Equus caballus RWDD4 (RWD domain containing 4)

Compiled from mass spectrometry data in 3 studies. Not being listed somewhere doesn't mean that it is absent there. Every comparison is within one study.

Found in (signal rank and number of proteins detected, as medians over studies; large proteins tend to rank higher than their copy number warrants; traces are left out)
* superficial digital flexor tendon  no. 1900 of 4600 (1 study)
* common digital extensor tendon  no. 2000 of 3800 (1 study)
* myofibroblasts  no. 2100 of 3200 (1 study)
* deep digital flexor tendon  no. 2300 of 3900 (1 study)
* left ventricle  no. 3100 of 4500 (1 study)